# APZ42_029246, Stomatin protein 2, Daphnia magna

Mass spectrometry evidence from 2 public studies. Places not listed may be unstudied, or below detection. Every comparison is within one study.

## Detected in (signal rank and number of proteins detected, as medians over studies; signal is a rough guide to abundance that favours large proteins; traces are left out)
gut; no. 1300 of 5000 (1 study)
whole body; no. 1500 of 4400 (1 study)
whole organism; no. 1600 of 2300 (1 study)